Rattus norvegicus Elmo3 (Engulfment and cell motility protein 3) [Q499U2]

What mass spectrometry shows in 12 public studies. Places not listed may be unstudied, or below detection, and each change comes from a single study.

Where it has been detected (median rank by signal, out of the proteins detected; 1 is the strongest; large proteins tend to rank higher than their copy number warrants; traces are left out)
PC12 cells | #1600 of 2900 (2 studies, 1100 to 2100)
kidney | #3100 of 6200 (4 studies, 1900 to 3200)
liver | #2800 of 4600 (3 studies, 2600 to 3000)
cultured neuronal cells | #3400 of 6300 (1 study)
kidney tubules | #3500 of 5900 (1 study)
INS-1E cells | #6600 of 10000 (1 study)

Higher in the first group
NHE6 knockout vs wild type [hippocampus of 8.5-month-old male rats]: 1.4× (n=7)